## DEACI_0974 (Dipicolinic acid synthetase, subunit B) in Acididesulfobacillus acetoxydans

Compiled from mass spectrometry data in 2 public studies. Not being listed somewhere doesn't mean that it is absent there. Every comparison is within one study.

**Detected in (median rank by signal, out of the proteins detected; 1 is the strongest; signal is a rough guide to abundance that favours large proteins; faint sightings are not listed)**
• cultured cells	no. 260 of 1500 (1 study)

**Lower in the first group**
• Acididesulfobacillus acetoxydans strain INE biomass grown in batch bioreactors on glycerol and sulfate; pH 3.9 vs pH 5.0 growth: 16-fold (n=2)
• Acididesulfobacillus acetoxydans cultures; nitrate vs sulfate as electron acceptor: 3.9-fold (n=4)